**Cysteine sulfinic acid decarboxylase (CSAD) in Sus scrofa**

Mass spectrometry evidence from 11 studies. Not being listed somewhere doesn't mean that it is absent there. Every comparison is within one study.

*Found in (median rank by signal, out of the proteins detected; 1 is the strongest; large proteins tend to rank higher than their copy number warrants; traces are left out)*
- liver	#680 of 3700 (2 studies, 530 to 840)
- pituitary gland	#1300 of 6400 (1 study)
- pancreas	#1700 of 6500 (2 studies, 1200 to 2200)
- kidney	#1400 of 3300 (1 study)
- caudate nucleus	#1900 of 5100 (1 study)
- cerebral cortex	#2000 of 4600 (1 study)
- endometrium	#2400 of 5100 (1 study)
- lung	#3300 of 6100 (1 study)
- longissimus dorsi muscle	#3300 of 5100 (1 study)
- pancreatic ductal organoids	#4400 of 8300 (1 study)